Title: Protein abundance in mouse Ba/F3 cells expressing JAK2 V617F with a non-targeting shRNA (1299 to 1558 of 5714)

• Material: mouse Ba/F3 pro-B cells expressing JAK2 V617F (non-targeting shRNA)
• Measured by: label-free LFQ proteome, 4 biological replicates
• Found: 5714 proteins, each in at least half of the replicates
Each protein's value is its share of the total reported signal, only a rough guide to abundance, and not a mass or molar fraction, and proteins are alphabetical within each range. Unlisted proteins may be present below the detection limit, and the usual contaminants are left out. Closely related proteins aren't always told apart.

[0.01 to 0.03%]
• Aarsd1
• Acaa2
• Acad9
• Acadm
• Acp1
• Ada
• Adnp
• Afg3l2
• Aip
• Anxa11
• Anxa4
• Anxa7
• Ap1m1
• Ap2m1
• Ap3b1
• Aqr
• Arfgap2
• Arglu1
• Arhgap17
• Arid1a
• Armc6
• Arpp19
• Arrb2
• Asph
• Atp5if1
• Atp5mf
• Atp6v1c1
• Atp6v1h
• Bag2
• Bax
• Bid
• Blvra
• Bms1
• Capg
• Capn2
• Cbfa2t3
• Cbfb
• Ccdc124
• Cdc73
• Cebpz
• Celf1
• Celf2
• Cep55
• Cisd2
• Cltb
• Cox6a1
• Cpne1
• Cpne3
• Cpsf7
• Crkl
• Crlf3
• Csnk2a2
• Ctbp1
• Ctcf
• Ctnnbl1
• Ctnnd1
• Ctr9
• Ctsz
• Cycs
• Dbt
• Ddx23
• Decr1
• Dhcr24
• Dhrs1
• Dnajb1
• Dnajb11
• Dnajc13
• Dnajc9
• Dpp9
• Dpysl2
• Dync1i2
• Eci1
• Eef1e1
• Eefsec
• Emc1
• Epb41l2
• Epor
• Eps15
• Erap1
• Ercc6l
• Ergic1
• Fads1
• Fam162a
• Fkbp5
• Fkbp8
• Fv4
• Galnt7
• Gimap4
• Gmds
• Gmfb
• Gmpr
• Gnb2
• Gnl2
• Golgb1
• Gorasp2
• Gpam
• Gpd1l
• Gps1
• Gsn
• Hgh1
• Hpf1
• Hspbp1
• Idh1
• Igbp1
• Ilk
• Ilkap
• Incenp
• Inpp5b
• Ints3
• Ints7
• Ipo11
• Kif2a
• Kpna4
• Larp4b
• Lmnb2
• Lrrc47
• Lsm8
• Macf1
• Mad2l1
• Map1s
• Map2k2
• Mcmbp
• Mecr
• Mettl16
• Mlkl
• Mms19
• Mob1a
• Mov10
• Mphosph10
• Mpst
• Mre11
• Mycbp
• Myh14
• Myo18a
• Myo1g
• Napa
• Nbeal2
• Ndufa2
• Ndufa8
• Ndufs2
• Ndufs3
• Nle1
• Nnt
• Noc2l
• Nploc4
• Nt5c2
• Nt5c3b
• Nudcd2
• Nudcd3
• Nup153
• Nup210
• Nup54
• Nup62
• Oga
• Ogfr
• Opa1
• Pafah1b2
• Parvg
• Pcm1
• Pdk3
• Pdxdc1
• Pelp1
• Pin4
• Pitpna
• Pitpnb
• Plin3
• Pml
• Pmm2
• Pmpca
• Pola2
• Polr1a
• Ppif
• Ppm1a
• Ppp3ca
• Ppp6r1
• Prpf31
• Prpsap1
• Psmb10
• Ptprc
• Pycr2
• Pycr3
• Rab1a
• Rab2a
• Rab3gap2
• Rabl6
• Rasal3
• Rbm10
• Rbm15
• Rcn1
• Reep5
• Rfc3
• Ric8a
• Rnf40
• Rnpep
• Rpap3
• Rrp1b
• Rrs1
• Rtf1
• Sec13
• Sec23ip
• Sec61b
• Septin6
• Sf3b6
• Sgta
• Sh3bgrl3
• Sh3bp1
• Skap2
• Sltm
• Smarcc2
• Smarcd2
• Snap23
• Snrpd1
• Snx12
• Srsf11
• Ssr4
• Stag2
• Tapbp
• Tbrg4
• Tgfb1
• Them6
• Thoc2
• Thoc3
• Thumpd1
• Timm9
• Tjp2
• Tm9sf2
• Tomm34
• Tpd52
• Trnt1
• Tsnax
• Ttc27
• Uba6
• Ube2g1
• Ube2o
• Ugp2
• Usp10
• Usp15
• Usp19
• Usp24
• Utp14a
• Utp15
• Utp18
• Utp4
• Vamp5
• Vapb
• Vcpip1
• Vps13a
• Vps52
• Vwa5a
• Was
• Wdr18
• Wdr5
• Wdr74
• Wdr75
• Xab2
• Ykt6
• Ythdf2
• Zfpm1
• Zfr
• Zw10